**Staphylococcus aureus pheS (Phenylalanine--tRNA ligase alpha subunit)**

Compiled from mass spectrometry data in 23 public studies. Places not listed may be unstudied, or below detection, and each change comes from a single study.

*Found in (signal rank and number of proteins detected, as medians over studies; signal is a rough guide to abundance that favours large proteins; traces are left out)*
• cultured cells	no. 440 of 1300 (21 studies, middle half 340 to 540)

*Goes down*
• S. aureus Newman cultured in TSB | crizotinib (0.5x MIC, 1 h) vs untreated | 1.6-fold (n=3)
• Staphylococcus aureus JE2 (MRSA) cultures grown on agar | growth in milk vs growth on BHI | 8.9-fold (n=5)
• Staphylococcus aureus JE2 (MRSA) cultures grown on agar | growth in milk vs growth on bovine serum | 7.1-fold (n=5)
• Staphylococcus aureus NCTC 8325 bacteria adhered to 3D-printed Ti-6Al-4V ELI surfaces for 8 h | TiO2 nanotube surface vs plain 3D-printed titanium surface | 1.6-fold (n=3)